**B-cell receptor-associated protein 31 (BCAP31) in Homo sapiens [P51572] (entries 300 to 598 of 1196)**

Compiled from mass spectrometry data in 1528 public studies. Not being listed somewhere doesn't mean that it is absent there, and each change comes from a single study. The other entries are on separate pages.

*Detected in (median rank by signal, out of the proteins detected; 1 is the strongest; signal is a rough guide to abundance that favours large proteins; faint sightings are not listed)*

• C-28/I2 cells; rank 440 of 3800 (1 study)
• SK-MEL-2 cells; rank 580 of 6600 (1 study)
• stratum corneum; rank 420 of 3500 (1 study)
• skin organoid epidermis; rank 600 of 7100 (1 study)
• OVSAHO cells; rank 500 of 5000 (1 study)
• interventricular septum; rank 530 of 5400 (1 study)
• neural stem cells; rank 660 of 8400 (2 studies, 540 to 770)
• CHME3 cells; rank 440 of 3800 (1 study)
• PLB-985 cells; rank 550 of 5900 (1 study)
• HAP1 cells; rank 600 of 7000 (12 studies, middle half 380 to 890)
• HEK293 cells; rank 530 of 5500 (50 studies, middle half 340 to 780)
• colorectal cancer organoids; rank 490 of 4600 (4 studies, 200 to 830)
• A549-ACE2 cells (Homo sapiens with Severe acute respiratory syndrome-related coronavirus); rank 540 of 5700 (1 study)
• bronchial epithelial cells (Homo sapiens with Severe acute respiratory syndrome-related coronavirus); rank 530 of 5400 (1 study)
• NCI-H1975 cells; rank 540 of 5500 (2 studies, 290 to 780)
• A549 cells (Homo sapiens with Human adenovirus C serotype 5); rank 540 of 5600 (1 study)
• GAMG cells; rank 610 of 7000 (2 studies, 530 to 680)
• HT-1080 cells; rank 520 of 5000 (5 studies, 340 to 1500)
• breast tumor; rank 440 of 3700 (8 studies, middle half 320 to 830)
• fibroblasts; rank 550 of 5700 (6 studies, 320 to 920)
• PL-21 cells; rank 560 of 5700 (1 study)
• CaOV3 cells; rank 520 of 5000 (1 study)
• pancreas; rank 440 of 3600 (6 studies, 270 to 950)
• adrenal gland; rank 590 of 6300 (3 studies, 540 to 930)
• patient-derived glioblastoma cells; rank 470 of 4100 (1 study)
• SK-N-BE(2) cells; rank 600 of 6600 (2 studies, 430 to 770)
• A549-ACE2 cells (Homo sapiens with Severe acute respiratory syndrome coronavirus 2); rank 560 of 5700 (3 studies, 270 to 600)
• MUTZ-3 cells; rank 480 of 4200 (1 study)
• Panc-1 cells; rank 540 of 5300 (9 studies, middle half 360 to 710)
• A375 cells; rank 560 of 5500 (15 studies, middle half 410 to 750)
• KM12 cells; rank 560 of 5500 (2 studies, 130 to 980)
• keratinocytes; rank 480 of 4100 (6 studies, 120 to 970)
• blood neutrophils; rank 440 of 3500 (10 studies, middle half 380 to 670)
• T2 cells; rank 520 of 4700 (1 study)
• nasal mucosa; rank 370 of 2400 (2 studies, 220 to 520)
• esophagus; rank 440 of 3400 (5 studies, 330 to 1000)
• HFFF-TERT fibroblasts; rank 630 of 6900 (2 studies, 520 to 740)
• HFFF-TERT fibroblasts (Homo sapiens with Vaccinia virus); rank 630 of 6900 (2 studies, 470 to 800)
• Panc 10.05 cells; rank 560 of 5500 (1 study)
• U251 cells; rank 560 of 5400 (3 studies, 370 to 800)
• NLF cells; rank 460 of 3600 (1 study)
• 786-O cells; rank 360 of 2200 (1 study)
• ascending colon; rank 360 of 2300 (1 study)
• bronchial epithelial cells (Homo sapiens with Severe acute respiratory syndrome coronavirus 2); rank 570 of 5400 (1 study)
• myoblasts; rank 400 of 2700 (2 studies, 350 to 450)
• brain organoids (Homo sapiens with Oropouche virus); rank 560 of 5200 (1 study)
• MM6 cells; rank 600 of 5900 (1 study)
• HepG2 cells; rank 600 of 5800 (21 studies, middle half 520 to 920)
• T cells; rank 500 of 4000 (7 studies, 310 to 980)
• lung tumor; rank 540 of 4700 (5 studies, 460 to 2800)
• NB4 cells; rank 550 of 4900 (2 studies, 520 to 580)
• SK-OV-3 cells; rank 520 of 4400 (4 studies, 250 to 1000)
• platelets; rank 440 of 3100 (7 studies, 93 to 1900)
• JHOC-5 cells; rank 650 of 6900 (2 studies, 470 to 830)
• aortic valve; rank 490 of 3800 (1 study)
• UM-UC-3 cells; rank 570 of 5200 (1 study)
• amnion; rank 360 of 2100 (1 study)
• ileum; rank 470 of 3500 (1 study)
• Kasumi-1 cells; rank 530 of 4500 (3 studies, 360 to 1600)
• gingival fibroblasts (Homo sapiens with Human alphaherpesvirus 1); rank 570 of 5200 (1 study)
• endometrial stromal cells; rank 280 of 1300 (1 study)
• epidermis; rank 340 of 1900 (5 studies, 150 to 1400)
• A673 cells; rank 620 of 5900 (2 studies, 320 to 910)
• trophectoderm-like cells; rank 740 of 8600 (1 study)
• OV81.2 cells; rank 680 of 7200 (1 study)
• IGROV1 cells; rank 580 of 5200 (1 study)
• Caco-2 cells (Homo sapiens with Severe acute respiratory syndrome coronavirus 2); rank 570 of 5100 (4 studies, 270 to 1400)
• pancreatic ductal adenocarcinoma xenograft (Homo sapiens with Mus musculus); rank 430 of 2800 (1 study)
• pancreatic stellate cells; rank 420 of 2800 (2 studies, 290 to 550)
• KG-1 cells; rank 630 of 6000 (1 study)
• embryo; rank 280 of 1200 (1 study)
• MEL202 R625G-DEG cells; rank 720 of 7900 (1 study)
• SiHa cells (Homo sapiens with Human papillomavirus type 16); rank 510 of 3900 (1 study)
• CD34+ hematopoietic stem/progenitor cells; rank 680 of 7000 (1 study)
• A549 cells (Homo sapiens with Influenza B virus); rank 600 of 5300 (1 study)
• HepAD38 cells; rank 540 of 4400 (1 study)
• HEK293T cells; rank 600 of 5200 (47 studies, middle half 380 to 1000)
• CD4+ T cells; rank 590 of 5200 (4 studies, 390 to 1500)
• 1321N1 cells; rank 860 of 11000 (1 study)
• HGEK-16 gingival keratinocytes (Homo sapiens with Aggregatibacter aphrophilus); rank 480 of 3300 (1 study)
• RKO cells; rank 600 of 5200 (9 studies, middle half 260 to 700)
• HFF-1 cells; rank 570 of 4700 (4 studies, 290 to 830)
• BE(2)-C cells; rank 620 of 5400 (2 studies, 390 to 850)
• dermal microvascular endothelial cells; rank 690 of 6700 (2 studies, 680 to 690)
• Ewing sarcoma cells; rank 720 of 7300 (1 study)
• HGEK-16 gingival keratinocytes (Homo sapiens with Aggregatibacter aphrophilus with Aggregatibacter actinomycetemcomitans); rank 490 of 3300 (1 study)
• carotid atherosclerotic plaque; rank 470 of 3000 (2 studies, 400 to 530)
• 22Rv1 cells; rank 600 of 5100 (9 studies, middle half 440 to 880)
• thyroid gland; rank 540 of 4000 (3 studies, 370 to 800)
• UPMD2 cells; rank 480 of 3200 (1 study)
• terminal ileum; rank 330 of 1500 (1 study)
• iPSC-derived dopaminergic neurons; rank 800 of 8800 (1 study)
• liver microtissues; rank 310 of 1300 (1 study)
• cardiac fibroblasts; rank 490 of 3200 (2 studies, 230 to 740)
• proximal colon; rank 340 of 1600 (1 study)
• distal colon; rank 340 of 1600 (1 study)
• U2OS cells; rank 600 of 4800 (20 studies, middle half 420 to 1000)
• iPSC-derived neuronal cells; rank 760 of 7600 (1 study)
• iPSC-derived cardiac cells; rank 720 of 6800 (1 study)
• myotubes; rank 440 of 2500 (3 studies, 270 to 450)
• HPNE cells; rank 610 of 4900 (1 study)
• RD cells; rank 770 of 7700 (2 studies, 340 to 1200)
• trophoblast stem cells; rank 630 of 5200 (2 studies, 410 to 860)
• luminal progenitor cells; rank 670 of 5800 (1 study)
• BEAS-2B cells; rank 440 of 2500 (3 studies, 260 to 620)
• LM3 cells; rank 640 of 5300 (1 study)
• T47D cells; rank 570 of 4300 (8 studies, middle half 340 to 830)
• K562 cells; rank 690 of 6100 (21 studies, middle half 540 to 1300)
• hepatocytes; rank 520 of 3500 (7 studies, 430 to 1100)
• honeycomb cyst airway; rank 520 of 3500 (1 study)
• AML cells; rank 680 of 5800 (4 studies, 370 to 800)
• synovial fibroblasts; rank 570 of 4100 (2 studies, 450 to 680)
• primary hepatocytes; rank 620 of 4900 (3 studies, 590 to 720)
• OCI-AML3 cells; rank 580 of 4300 (3 studies, 560 to 640)
• HGEK-16 gingival keratinocytes; rank 490 of 3100 (1 study)
• naive B cells; rank 510 of 3300 (2 studies, 440 to 580)
• subcutaneous adipose tissue; rank 490 of 3100 (4 studies, 130 to 680)
• neuroblastoma cells; rank 430 of 2300 (2 studies, 360 to 490)
• Huh1 cells; rank 680 of 5900 (2 studies, 560 to 810)
• tumor pericytes; rank 670 of 5600 (1 study)
• pancreatic ductal adenocarcinoma cells; rank 340 of 1400 (1 study)
• MM.1S cells; rank 670 of 5600 (8 studies, middle half 580 to 890)
• cerebellum; rank 550 of 3700 (5 studies, 430 to 1800)
• CD3+ T cells; rank 500 of 3100 (1 study)
• H441 cells; rank 790 of 7600 (3 studies, 73 to 830)
• epithelial cells; rank 480 of 2900 (1 study)
• OCI-AML5 cells; rank 700 of 5900 (1 study)
• HPDE cells; rank 460 of 2500 (1 study)
• AMO-1 cells; rank 570 of 3900 (2 studies, 570 to 580)
• THP-1 cells; rank 620 of 4600 (18 studies, middle half 410 to 790)
• SGBS preadipocytes; rank 470 of 2600 (1 study)
• HMy2.C1R cells; rank 810 of 7700 (1 study)
• CD4+CCR6+ T cells; rank 650 of 5000 (1 study)
• cervical squamous cell carcinoma cells; rank 740 of 6300 (1 study)
• A-498 cells; rank 680 of 5300 (2 studies, 640 to 710)
• KGN cells; rank 590 of 4100 (3 studies, 510 to 770)
• embryonic stem cells; rank 780 of 7100 (6 studies, 570 to 2100)
• OPM-2 cells; rank 840 of 8100 (1 study)
• testicular peritubular cells; rank 470 of 2600 (2 studies, 180 to 770)
• CD8+ CAR-T cells; rank 750 of 6400 (1 study)
• skin; rank 550 of 3400 (11 studies, middle half 490 to 780)
• MRC-5 cells; rank 560 of 3500 (3 studies, 110 to 1000)
• brown adipocytes; rank 520 of 3100 (1 study)
• SUM159PT cells; rank 700 of 5600 (6 studies, 300 to 2400)
• naive pluripotent stem cells; rank 620 of 4300 (1 study)
• MDA-MB-231-LM2 cells; rank 710 of 5600 (1 study)
• dorsolateral prefrontal cortex; rank 500 of 2800 (1 study)
• MCF10A cells; rank 560 of 3400 (11 studies, middle half 380 to 900)
• low-density neutrophils; rank 540 of 3200 (1 study)
• breast cell lines; rank 460 of 2300 (1 study)
• Jurkat cells; rank 740 of 5900 (18 studies, middle half 540 to 1300)
• right atrium; rank 690 of 5200 (2 studies, 630 to 760)
• jejunal enterocytes; rank 750 of 6200 (1 study)
• esophageal epithelium; rank 480 of 2500 (1 study)
• liver; rank 660 of 4700 (19 studies, middle half 510 to 850)
• lung adenocarcinoma cells; rank 810 of 7100 (2 studies, 250 to 1400)
• cortical organoids; rank 670 of 4900 (4 studies, 370 to 3000)
• mesenchymal stem cells; rank 670 of 4800 (4 studies, 510 to 1000)
• spleen; rank 550 of 3200 (1 study)
• melanoma tumor; rank 510 of 2700 (1 study)
• skin tumor; rank 790 of 6500 (1 study)
• monocytes; rank 530 of 2900 (4 studies, 290 to 850)
• embryoid bodies; rank 830 of 7200 (1 study)
• LNCaP cells; rank 690 of 5000 (8 studies, middle half 580 to 810)
• 2102Ep cells; rank 560 of 3200 (1 study)
• EOL-1 cells; rank 750 of 5900 (1 study)
• ES-2 cells; rank 690 of 4800 (1 study)
• BPH1 cells; rank 400 of 1600 (1 study)
• intrahepatic cholangiocarcinoma cell lines; rank 520 of 2700 (1 study)
• umbilical vein endothelial cells; rank 650 of 4100 (6 studies, 260 to 1200)
• colon; rank 600 of 3500 (10 studies, middle half 420 to 820)
• HD-MB03 cells; rank 660 of 4300 (2 studies, 530 to 790)
• SCC13 cells; rank 670 of 4400 (1 study)
• neuroepithelial stem cells; rank 570 of 3200 (1 study)
• NIH:OVCAR-3 cells; rank 710 of 4900 (1 study)
• HaCaT cells; rank 580 of 3200 (8 studies, middle half 470 to 870)
• neural progenitor cells; rank 820 of 6500 (4 studies, 290 to 1500)
• lung microvascular endothelial cells; rank 690 of 4600 (1 study)
• intestine; rank 480 of 2200 (1 study)
• sperm; rank 720 of 5000 (5 studies, 330 to 2000)
• JSQ-3 cells; rank 590 of 3300 (1 study)
• MEG-01 cells; rank 880 of 7300 (2 studies, 790 to 970)
• iPSC-derived cardiomyocyte differentiation culture; rank 680 of 4400 (1 study)
• patient-derived tumoroids; rank 850 of 6600 (1 study)
• brainstem; rank 660 of 4000 (1 study)
• CD34+ bone marrow cells; rank 670 of 4100 (1 study)
• MDA-MB-435 cells; rank 470 of 2000 (1 study)
• skin fibroblasts; rank 690 of 4300 (8 studies, middle half 660 to 930)
• HepaRG cells; rank 500 of 2200 (3 studies, 410 to 710)
• AML blasts; rank 800 of 5800 (2 studies, 490 to 1100)
• HCT-15 cells; rank 820 of 5900 (2 studies, 680 to 960)
• RS4;11 cells; rank 810 of 5800 (1 study)
• acute myeloid leukemia cells; rank 700 of 4300 (1 study)
• NCI-H660 cells; rank 1000 of 9500 (1 study)
• HEL92.1.7 cells; rank 820 of 5800 (1 study)
• infrarenal aorta; rank 520 of 2300 (1 study)
• pancreatic islets; rank 740 of 4700 (3 studies, 140 to 760)
• HEK293T cells (Homo sapiens with Severe acute respiratory syndrome coronavirus 2); rank 780 of 5200 (1 study)
• epithelium overlying fibroblastic foci; rank 540 of 2500 (1 study)
• H1299 cells; rank 930 of 7300 (3 studies, 180 to 1100)
• thrombus; rank 460 of 1800 (2 studies, 420 to 490)
• HCT116 cells; rank 780 of 5100 (34 studies, middle half 500 to 1100)
• regulatory T cells; rank 600 of 3100 (1 study)
• olfactory neuroepithelial cells; rank 590 of 2900 (1 study)
• HCC827 cells; rank 730 of 4500 (2 studies, 300 to 1200)
• SK-N-SH cells (Homo sapiens with Severe acute respiratory syndrome coronavirus 2); rank 740 of 4600 (1 study)
• EA.hy926 cells; rank 970 of 7900 (2 studies, 520 to 1400)
• LP-1 cells; rank 980 of 8100 (1 study)
• left atrium; rank 800 of 5300 (1 study)
• induced neurons; rank 840 of 5900 (5 studies, 690 to 2000)
• DLD-1 cells; rank 720 of 4200 (8 studies, middle half 540 to 860)
• hepatocyte spheroids; rank 620 of 3200 (3 studies, 540 to 780)
• Flp-In 293 cells; rank 970 of 7700 (1 study)
• kidney tubulointerstitium; rank 910 of 6800 (1 study)
• conventional CD4+ T cells; rank 600 of 3000 (1 study)
• meningioma; rank 520 of 2100 (1 study)
• coronary artery endothelial cells; rank 770 of 4700 (3 studies, 330 to 2200)
• melanoma; rank 960 of 7300 (3 studies, 800 to 1100)
• right atrial appendage; rank 700 of 3900 (1 study)
• LM2 cells; rank 960 of 7400 (1 study)
• differentiated neurons; rank 640 of 3200 (1 study)
• SNU-387 cells; rank 890 of 6300 (2 studies, 400 to 1400)
• pluripotent stem cells; rank 850 of 5600 (1 study)
• DKFZ-BT40 cells; rank 850 of 5600 (1 study)
• SK-BR-3 cells; rank 850 of 5600 (3 studies, 690 to 1100)
• KURAMOCHI cells; rank 810 of 5100 (1 study)
• H226 cells; rank 640 of 3100 (1 study)
• SK-N-BE(2) cells (Homo sapiens with Human alphaherpesvirus 3); rank 850 of 5600 (1 study)
• mural thrombus; rank 480 of 1700 (1 study)
• 92-1 cells; rank 620 of 2900 (1 study)
• A549 cells (Homo sapiens with Severe acute respiratory syndrome coronavirus 2); rank 730 of 4100 (4 studies, 210 to 1100)
• blood; rank 670 of 3400 (1 study)
• IMR-90 cells; rank 1000 of 7500 (1 study)
• T24 cells; rank 640 of 3000 (3 studies, 290 to 1500)
• SQ20B cells; rank 660 of 3200 (1 study)
• endothelial cells; rank 600 of 2700 (2 studies, 570 to 630)
• VL-17A cells; rank 910 of 6100 (1 study)
• RC-K8 cells; rank 1000 of 7800 (1 study)
• SK-N-SH cells; rank 670 of 3300 (1 study)
• articular chondrocytes; rank 740 of 4000 (2 studies, 380 to 1100)
• MD55A3 cells; rank 1000 of 7700 (1 study)
• B cells; rank 630 of 2900 (3 studies, 220 to 1900)
• colon organoids; rank 680 of 3300 (3 studies, 380 to 930)
• craniopharyngioma; rank 710 of 3600 (1 study)
• bone marrow; rank 740 of 3800 (2 studies, 420 to 1000)
• pluripotent stem cell-derived neurons; rank 760 of 4100 (1 study)
• LS174T cells; rank 820 of 4700 (2 studies, 660 to 970)
• iPSC-derived myoblasts; rank 900 of 5700 (1 study)
• foreskin fibroblasts; rank 650 of 3000 (3 studies, 430 to 690)
• kidney tubules; rank 840 of 5000 (1 study)
• differentiated SH-SY5Y cells; rank 440 of 1300 (1 study)
• chorionic villus; rank 310 of 680 (1 study)
• SK-N-SH cells (Homo sapiens with West Nile virus); rank 680 of 3200 (1 study)
• tear fluid; rank 660 of 3000 (3 studies, 220 to 1800)
• SD-1 cells; rank 910 of 5700 (1 study)
• iPSC-derived cardiomyocytes; rank 820 of 4600 (8 studies, middle half 620 to 1200)
• cytotrophoblast progenitor cells; rank 650 of 2900 (1 study)
• 143B cells; rank 820 of 4500 (1 study)
• NCI-H1650 cells; rank 700 of 3300 (1 study)
• HEK293T cells (Homo sapiens with Human immunodeficiency virus 2); rank 350 of 820 (1 study)
• MelJuSo cells; rank 860 of 5000 (2 studies, 380 to 1300)
• RPE1 cells; rank 670 of 3000 (5 studies, 500 to 1200)
• iPSC-derived podocytes; rank 710 of 3400 (1 study)
• BeWo b30 cells; rank 770 of 4000 (1 study)
• glioblastoma cells; rank 870 of 5000 (6 studies, 140 to 1100)
• SU-DIPGXIII cells; rank 630 of 2600 (1 study)
• fibroblastic foci; rank 640 of 2700 (1 study)
• SK-N-SH cells (Homo sapiens with Japanese encephalitis virus); rank 700 of 3200 (1 study)
• pancreatic stroma; rank 560 of 2000 (1 study)
• bronchoalveolar lavage fluid; rank 720 of 3300 (2 studies, 220 to 1200)
• prostate tumor xenograft; rank 480 of 1500 (1 study)
• MDA-MB-415 cells; rank 800 of 4000 (1 study)
• kidney; rank 710 of 3200 (7 studies, 310 to 1700)
• Ramos cells; rank 920 of 5400 (4 studies, 650 to 1600)
• bone marrow stromal cells; rank 670 of 2800 (2 studies, 99 to 1200)
• SW620 cells; rank 890 of 5000 (6 studies, 230 to 1500)
• induced regulatory T cells; rank 740 of 3500 (1 study)
• stem cell-derived cerebral organoids; rank 950 of 5600 (1 study)
• cancer-associated fibroblasts; rank 1000 of 6700 (2 studies, 720 to 1400)
• HSB-2 cells; rank 740 of 3300 (1 study)
• UPMM2 cells; rank 700 of 3000 (1 study)
• U-87 MG cells; rank 920 of 5200 (4 studies, 190 to 1200)
• Ewing sarcoma xenograft tumors (Homo sapiens with Mus musculus); rank 960 of 5600 (1 study)
• N/TERT keratinocytes; rank 880 of 4700 (1 study)
• Caki-1 cells; rank 620 of 2300 (2 studies, 460 to 780)
• appendix; rank 580 of 2000 (1 study)
• iPSC-derived cortical neurons; rank 960 of 5500 (2 studies, 730 to 1200)
• induced pluripotent stem cells; rank 1100 of 7000 (20 studies, middle half 610 to 2100)
• BJ-5ta cells; rank 1000 of 6400 (1 study)
• mitral valve; rank 710 of 3000 (1 study)
• colon mucosa; rank 800 of 3700 (4 studies, 470 to 1700)
• sputum; rank 570 of 1900 (2 studies, 560 to 580)
• intestinal epithelial cell monolayers; rank 960 of 5500 (1 study)
• chorionic villi; rank 440 of 1100 (2 studies, 350 to 540)
• iPSC-derived midbrain progenitor cells; rank 1100 of 6700 (1 study)
• colorectal tumor; rank 840 of 4000 (5 studies, 470 to 1500)
• blood serum; rank 480 of 1300 (1 study)
• DAOY cells; rank 1000 of 5900 (2 studies, 160 to 1900)
• hippocampus; rank 860 of 4100 (4 studies, 500 to 1300)